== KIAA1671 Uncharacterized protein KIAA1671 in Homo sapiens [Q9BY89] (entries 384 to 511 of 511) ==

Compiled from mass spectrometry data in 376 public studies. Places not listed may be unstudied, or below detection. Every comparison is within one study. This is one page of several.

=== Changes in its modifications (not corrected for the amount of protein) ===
S1441 phosphorylation (Q9BY89): glucagon vs vehicle [human hepatocellular carcinoma cells, phosphopeptide-enriched]: quantified only in glucagon (n=4)
S1441 phosphorylation (Q9BY89): cisplatin for 24 h vs untreated, V5 control cells [human OVCAR5 ovarian cancer cells]: 2.6× lower (n=4)
S1441 phosphorylation (Q9BY89): cisplatin for 24 h vs untreated, V5-CT45 cells [human OVCAR5 ovarian cancer cells]: 2.8× lower (n=4)
S1441 phosphorylation (Q9BY89): vvDD-IL2 vaccinia virus infection vs mock [human PANC-1 pancreatic carcinoma cells]: 1.5× lower (n=4)
S1441 phosphorylation (Q9BY89): okadaic acid vs untreated [human retinal pigment epithelial cells]: 1.7× higher (n=3)
S1441 phosphorylation (Q9BY89): DYRK1B-SFB overexpression (doxycycline, 36 h) vs DYRK1B control line [human RPE1 epithelial cells]: 1.7× higher (n=2)
S1488 phosphorylation (Q9BY89): MRTX1257 (24 h) vs DMSO [human NCI-H358 lung cancer cells]: 1.4× lower (n=4)
S1488 phosphorylation (Q9BY89): MRTX1257 (24 h) vs DMSO [human MIA PaCa-2 pancreatic cancer cells]: 1.4× lower (n=4)
S1488 phosphorylation (Q9BY89): lapatinib (24 h) vs DMSO [human OE19 oesophageal adenocarcinoma cells]: 2.2× lower (n=3)
S1488 phosphorylation (Q9BY89): USP7 inhibitor (2 h) vs untreated [human retinal pigment epithelial cells]: 1.6× higher (n=3)
S1488 phosphorylation (Q9BY89): USP7 inhibitor (4 h) vs untreated [human retinal pigment epithelial cells]: 1.6× higher (n=2)
S1488 phosphorylation (Q9BY89): okadaic acid vs untreated [human retinal pigment epithelial cells]: 1.5× higher (n=3)
S1506 phosphorylation (Q9BY89): vvDD-IL2 vaccinia virus infection vs mock [human PANC-1 pancreatic carcinoma cells]: 2× lower (n=4)
S1662 phosphorylation (Q9BY89): kinase-dead DYRK1A(K188R)-SFB vs wild-type DYRK1A-SFB overexpression [human RPE-1 retinal pigment epithelial cells]: quantified only in DYRK1A K188R overexpression (n=4)
S1669 phosphorylation (Q9BY89): kinase-dead DYRK1A(K188R)-SFB vs wild-type DYRK1A-SFB overexpression [human RPE-1 retinal pigment epithelial cells]: 1.4× higher (n=4)
S1695 phosphorylation (Q9BY89): MRTX1257 (24 h) vs DMSO [human NCI-H358 lung cancer cells]: 1.3× lower (n=4)
S1695 phosphorylation (Q9BY89): okadaic acid vs untreated [human retinal pigment epithelial cells]: 1.3× lower (n=3)
S1701 phosphorylation (Q9BY89): USP7 inhibitor (4 h) vs untreated [human retinal pigment epithelial cells]: 1.4× lower (n=2)
S1701 phosphorylation (Q9BY89): okadaic acid vs untreated [human retinal pigment epithelial cells]: 1.6× lower (n=3)
S1701 phosphorylation (Q9BY89): 4 days vs 0 min of differentiation [human pluripotent stem cells differentiating into cerebral organoids]: 1.4× higher (n=4)
S1701 phosphorylation (Q9BY89): longdaysin (10 µM, 48 h) vs DMSO [human U2OS cells]: 1.4× higher (n=3)
S1744 phosphorylation (Q9BY89): 10% serum (10 min) vs untreated [human BT-474 cells]: 1.8× higher (n=4)
S1744 phosphorylation (Q9BY89): 10% serum (10 min) vs untreated [human ML-1 cells]: 1.7× higher (n=4)
S1744 phosphorylation (Q9BY89): okadaic acid vs untreated [human retinal pigment epithelial cells]: 1.6× higher (n=3)
S1757 phosphorylation (Q9BY89): 10% serum (10 min) vs untreated [human BT-474 cells]: 1.6× higher (n=4)
S1757 phosphorylation (Q9BY89): 10% serum (10 min) vs untreated [human cardiac myocytes (HCM) in culture]: 5.4× higher (n=4)
S1757 phosphorylation (Q9BY89): 10% serum (10 min) vs untreated [human DLD-1 cells]: 4.4× higher (n=4)
S1757 phosphorylation (Q9BY89): erdafitinib-resistant vs parental [human JMSU1 bladder cancer cells]: 3.2× higher (n=3)
S1757 phosphorylation (Q9BY89): 10% serum (10 min) vs untreated [human ML-1 cells]: 2× higher (n=4)
S1757 and/or S1760 phosphorylation (Q9BY89): USP7 inhibitor (2 h) vs untreated [human retinal pigment epithelial cells]: 2.3× higher (n=3)
S1757 and/or S1760 phosphorylation (Q9BY89): USP7 inhibitor (4 h) vs untreated [human retinal pigment epithelial cells]: 2.8× higher (n=2)
S1757 and/or S1760 phosphorylation (Q9BY89): okadaic acid vs untreated [human retinal pigment epithelial cells]: 3.2× higher (n=3)
S1760 phosphorylation (Q9BY89): 10% serum (10 min) vs untreated [human BT-474 cells]: 1.6× higher (n=4)
S1760 phosphorylation (Q9BY89): 10% serum (10 min) vs untreated [human cardiac myocytes (HCM) in culture]: 2.8× higher (n=4)
S1760 phosphorylation (Q9BY89): 10% serum (10 min) vs untreated [human DLD-1 cells]: 3.1× higher (n=4)
S1760 phosphorylation (Q9BY89): 10% serum (10 min) vs untreated [human HaCaT cells]: 1.8× higher (n=4)
S1760 phosphorylation (Q9BY89): Salmonella infection (30 min) vs uninfected [human HCT116 cells]: 1.8× higher (n=3)
S1760 phosphorylation (Q9BY89): Salmonella infection for 2 h vs 30 min [human HCT116 cells]: 1.8× lower (n=3)
S1760 phosphorylation (Q9BY89): 10% serum (10 min) vs untreated [human HepG2 cells]: 2.3× higher (n=4)
S1760 phosphorylation (Q9BY89): 10% serum (10 min) vs untreated [human ML-1 cells]: 2.1× higher (n=4)
S1786 phosphorylation (Q9BY89): HBSS starvation (1 h) vs fed DMEM [human A549 cells]: 1.8× lower (n=6)
S1786 phosphorylation (Q9BY89): 10% serum (10 min) vs untreated [human DLD-1 cells]: 1.5× higher (n=4)
S1800 phosphorylation (Q9BY89): 10% serum (10 min) vs untreated [human DLD-1 cells]: 1.6× higher (n=4)
S1800 phosphorylation (Q9BY89): cisplatin for 24 h vs untreated, V5 control cells [human OVCAR5 ovarian cancer cells]: 1.6× lower (n=4)
S1800 phosphorylation (Q9BY89): cisplatin for 24 h vs untreated, V5-CT45 cells [human OVCAR5 ovarian cancer cells]: 1.9× lower (n=4)
S1800 phosphorylation (Q9BY89): vvDD-IL2 vaccinia virus infection vs mock [human PANC-1 pancreatic carcinoma cells]: 1.4× lower (n=4)
S1800 phosphorylation (Q9BY89): USP7 inhibitor (2 h) vs untreated [human retinal pigment epithelial cells]: 1.3× higher (n=3)
S1800 phosphorylation (Q9BY89): USP7 inhibitor (4 h) vs untreated [human retinal pigment epithelial cells]: 1.4× higher (n=2)
S1800 phosphorylation (Q9BY89): okadaic acid vs untreated [human retinal pigment epithelial cells]: 1.4× higher (n=3)
S1800 phosphorylation (Q9BY89): 4 days vs 0 min of differentiation [human pluripotent stem cells differentiating into cerebral organoids]: 1.6× higher (n=4)
S1800 phosphorylation (Q9BY89): 8 days vs 0 min of differentiation [human pluripotent stem cells differentiating into cerebral organoids]: 1.3× higher (n=4)
S223 phosphorylation (Q9BY89): Salmonella infection (30 min) vs uninfected [human HCT116 cells]: 1.5× higher (n=3)
S223 phosphorylation (Q9BY89): vvDD-IL2 vaccinia virus infection vs mock [human PANC-1 pancreatic carcinoma cells]: 1.5× higher (n=4)
S244 phosphorylation (Q9BY89): MRTX1257 (24 h) vs DMSO [human MIA PaCa-2 pancreatic cancer cells]: 1.4× higher (n=4)
S244 phosphorylation (Q9BY89): DYRK1A(WT)-SFB overexpression vs parental [human RPE-1 retinal pigment epithelial cells]: 1.8× lower (n=4)
S244 phosphorylation (Q9BY89): kinase-dead DYRK1A(K188R)-SFB vs wild-type DYRK1A-SFB overexpression [human RPE-1 retinal pigment epithelial cells]: 1.4× higher (n=4)
S244 phosphorylation (Q9BY89): 1 day vs 0 min of differentiation [human pluripotent stem cells differentiating into cerebral organoids]: 1.4× higher (n=4)
S244 phosphorylation (Q9BY89): 4 days vs 0 min of differentiation [human pluripotent stem cells differentiating into cerebral organoids]: 2× higher (n=4)
S244 phosphorylation (Q9BY89): 8 days vs 0 min of differentiation [human pluripotent stem cells differentiating into cerebral organoids]: 1.5× higher (n=4)
S284 phosphorylation (Q9BY89): hypoxia and glucose deprivation vs normoxia and glucose-replete [human 5637 bladder cancer cells]: 1.6× higher (n=3)
S284 phosphorylation (Q9BY89): Salmonella infection (30 min) vs uninfected [human HCT116 cells]: 4.6× higher (n=3)
S284 phosphorylation (Q9BY89): Salmonella infection (2 h) vs uninfected [human HCT116 cells]: 2.7× higher (n=3)
S284 phosphorylation (Q9BY89): Salmonella infection for 2 h vs 30 min [human HCT116 cells]: 1.6× lower (n=3)
S284 phosphorylation (Q9BY89): LB-100 (4 µM, 12 h) vs untreated [human SW-480 colorectal adenocarcinoma cells]: 2× higher (n=4)
S366 phosphorylation (Q9BY89): vvDD-IL2 vaccinia virus infection vs mock [human PANC-1 pancreatic carcinoma cells]: 1.4× lower (n=4)
S402 and/or S404 phosphorylation (Q9BY89): cisplatin for 24 h vs untreated, V5-CT45 cells [human OVCAR5 ovarian cancer cells]: 2.7× higher (n=4)
S404 phosphorylation (Q9BY89): MRTX1257 (72 h) vs DMSO [human NCI-H358 lung cancer cells]: 1.6× lower (n=4)
S404 phosphorylation (Q9BY89): USP7 inhibitor (2 h) vs untreated [human retinal pigment epithelial cells]: 1.3× lower (n=3)
S404 phosphorylation (Q9BY89): USP7 inhibitor (4 h) vs untreated [human retinal pigment epithelial cells]: 1.3× lower (n=2)
S404 phosphorylation (Q9BY89): okadaic acid vs untreated [human retinal pigment epithelial cells]: 1.7× lower (n=3)
S404 phosphorylation (Q9BY89): 4 days vs 0 min of differentiation [human pluripotent stem cells differentiating into cerebral organoids]: 2.1× higher (n=4)
S404 phosphorylation (Q9BY89): 8 days vs 0 min of differentiation [human pluripotent stem cells differentiating into cerebral organoids]: 1.8× higher (n=4)
S465 phosphorylation (Q9BY89): 10% serum (10 min) vs untreated [human cardiac myocytes (HCM) in culture]: 1.7× higher (n=4)
S465 phosphorylation (Q9BY89): 10% serum (10 min) vs untreated [human DLD-1 cells]: 3.4× higher (n=4)
S465 phosphorylation (Q9BY89): MRTX1257 (24 h) vs DMSO [human NCI-H358 lung cancer cells]: 1.9× lower (n=4)
S465 phosphorylation (Q9BY89): MRTX1257 (72 h) vs DMSO [human NCI-H358 lung cancer cells]: 1.7× lower (n=4)
S465 phosphorylation (Q9BY89): 10% serum (10 min) vs untreated [human HaCaT cells]: 2.4× higher (n=4)
S465 phosphorylation (Q9BY89): 10% serum (10 min) vs untreated [human ML-1 cells]: 1.8× higher (n=4)
S465 phosphorylation (Q9BY89): DYRK1B-SFB overexpression (doxycycline, 36 h) vs DYRK1B control line [human RPE1 epithelial cells]: 2.1× lower (n=2)
S508 phosphorylation (Q9BY89): 10% serum (10 min) vs untreated [human BT-474 cells]: 1.7× lower (n=4)
S508 phosphorylation (Q9BY89): MRTX1257 (72 h) vs DMSO [human NCI-H358 lung cancer cells]: 1.6× lower (n=4)
S508 phosphorylation (Q9BY89): Salmonella infection (30 min) vs uninfected [human HCT116 cells]: 6× higher (n=3)
S508 phosphorylation (Q9BY89): Salmonella infection (2 h) vs uninfected [human HCT116 cells]: 2.7× higher (n=3)
S508 phosphorylation (Q9BY89): Salmonella infection for 2 h vs 30 min [human HCT116 cells]: 2.3× lower (n=3)
S508 phosphorylation (Q9BY89): MRTX1257 (24 h) vs DMSO [human MIA PaCa-2 pancreatic cancer cells]: 1.6× higher (n=4)
S508 phosphorylation (Q9BY89): okadaic acid vs untreated [human retinal pigment epithelial cells]: 1.9× higher (n=3)
S508 phosphorylation (Q9BY89): 4 days vs 0 min of differentiation [human pluripotent stem cells differentiating into cerebral organoids]: 1.7× higher (n=4)
S508 phosphorylation (Q9BY89): LB-100 (4 µM, 12 h) vs untreated [human SW-480 colorectal adenocarcinoma cells]: 2.1× higher (n=4)
S518 phosphorylation (Q9BY89): 10% serum (10 min) vs untreated [human BT-474 cells]: 8.1× lower (n=4)
S52 phosphorylation (Q9BY89): Salmonella infection (2 h) vs uninfected [human HCT116 cells]: 2.3× lower (n=3)
S52 phosphorylation (Q9BY89): Salmonella infection for 2 h vs 30 min [human HCT116 cells]: 3.1× lower (n=3)
S52 and/or S56 phosphorylation (Q9BY89): HBSS starvation (1 h) vs fed DMEM [human A549 cells]: 2.5× lower (n=6)
S558 phosphorylation (Q9BY89): MRTX1257 (24 h) vs DMSO [human SW837 colorectal cancer cells]: 1.3× lower (n=4)
S749 phosphorylation (Q9BY89): 10% serum (10 min) vs untreated [human cardiac myocytes (HCM) in culture]: 9× lower (n=4)
S749 phosphorylation (Q9BY89): Salmonella infection (30 min) vs uninfected [human HCT116 cells]: 2.9× higher (n=3)
S749 phosphorylation (Q9BY89): Salmonella infection (2 h) vs uninfected [human HCT116 cells]: 2× higher (n=3)
S749 phosphorylation (Q9BY89): USP7 inhibitor (2 h) vs untreated [human retinal pigment epithelial cells]: 1.7× higher (n=3)
S749 phosphorylation (Q9BY89): USP7 inhibitor (4 h) vs untreated [human retinal pigment epithelial cells]: 1.8× higher (n=2)
S749 phosphorylation (Q9BY89): DYRK1B-SFB overexpression (doxycycline, 36 h) vs DYRK1B control line [human RPE1 epithelial cells]: 2.7× higher (n=2)
S774 phosphorylation (Q9BY89): 10% serum (10 min) vs untreated [human BT-474 cells]: 2.9× lower (n=4)
S774 phosphorylation (Q9BY89): 10% serum (10 min) vs untreated [human DLD-1 cells]: 2.3× lower (n=4)
S774 phosphorylation (Q9BY89): Salmonella infection (30 min) vs uninfected [human HCT116 cells]: 3.8× higher (n=3)
S774 phosphorylation (Q9BY89): Salmonella infection (2 h) vs uninfected [human HCT116 cells]: 2.4× higher (n=3)
S774 phosphorylation (Q9BY89): vvDD-IL2 vaccinia virus infection vs mock [human PANC-1 pancreatic carcinoma cells]: 1.5× lower (n=4)
S797 phosphorylation (Q9BY89): 10% serum (10 min) vs untreated [human ML-1 cells]: 1.6× higher (n=4)
S797 phosphorylation (Q9BY89): USP7 inhibitor (4 h) vs untreated [human retinal pigment epithelial cells]: 1.6× higher (n=2)
S797 phosphorylation (Q9BY89): okadaic acid vs untreated [human retinal pigment epithelial cells]: 4.9× higher (n=3)
S981 phosphorylation (Q9BY89): 10% serum (10 min) vs untreated [human cardiac myocytes (HCM) in culture]: 6.1× higher (n=4)
S981 phosphorylation (Q9BY89): LB-100 (4 µM, 12 h) vs untreated [human SW-480 colorectal adenocarcinoma cells]: 1.6× higher (n=4)
T1059 phosphorylation (Q9BY89): 10% serum (10 min) vs untreated [human cardiac myocytes (HCM) in culture]: 2.1× lower (n=4)
T1059 phosphorylation (Q9BY89): 10% serum (10 min) vs untreated [human DLD-1 cells]: 1.9× lower (n=4)
T1179 phosphorylation (Q9BY89): 10% serum (10 min) vs untreated [human cardiac myocytes (HCM) in culture]: 2× higher (n=4)
T1179 phosphorylation (Q9BY89): 10% serum (10 min) vs untreated [human DLD-1 cells]: 1.8× higher (n=4)
T1179 phosphorylation (Q9BY89): 10% serum (10 min) vs untreated [human HaCaT cells]: 4.4× higher (n=4)
T1179 phosphorylation (Q9BY89): 10% serum (10 min) vs untreated [human HepG2 cells]: 1.8× higher (n=4)
T1179 phosphorylation (Q9BY89): 10% serum (10 min) vs untreated [human ML-1 cells]: 4.1× higher (n=4)
T1185 phosphorylation (Q9BY89): Prostetin (250 nM, 1 h) vs DMSO, both stimulated with bFGF [human D425 medulloblastoma cells]: 1.3× lower (n=3)
T1231 phosphorylation (Q9BY89): okadaic acid vs untreated [human retinal pigment epithelial cells]: 1.3× higher (n=3)
T126 phosphorylation (Q9BY89): DYRK1B-SFB overexpression (doxycycline, 36 h) vs DYRK1B control line [human RPE1 epithelial cells]: 1.7× higher (n=2)
T126 phosphorylation (Q9BY89): DYRK1A(WT)-SFB overexpression vs parental [human RPE-1 retinal pigment epithelial cells]: 1.6× higher (n=4)
T126 phosphorylation (Q9BY89): kinase-dead DYRK1A(K188R)-SFB vs wild-type DYRK1A-SFB overexpression [human RPE-1 retinal pigment epithelial cells]: 2× lower (n=4)
T1713 phosphorylation (Q9BY89): DYRK1B-SFB overexpression (doxycycline, 36 h) vs DYRK1B control line [human RPE1 epithelial cells]: 1.8× lower (n=2)
T1713 phosphorylation (Q9BY89): 8 days vs 0 min of differentiation [human pluripotent stem cells differentiating into cerebral organoids]: 1.3× lower (n=4)
T1748 phosphorylation (Q9BY89): okadaic acid vs untreated [human retinal pigment epithelial cells]: 1.6× higher (n=3)
T462 phosphorylation (Q9BY89): MRTX1257 (72 h) vs DMSO [human NCI-H358 lung cancer cells]: 1.3× lower (n=4)
T564 phosphorylation (Q9BY89): 10% serum (10 min) vs untreated [human HaCaT cells]: 2.4× higher (n=4)
T600 phosphorylation (Q9BY89): Salmonella infection (30 min) vs uninfected [human HCT116 cells]: 1.8× higher (n=3)
T635 phosphorylation (Q9BY89): DYRK1B-SFB overexpression (doxycycline, 36 h) vs DYRK1B control line [human RPE1 epithelial cells]: 1.4× lower (n=2)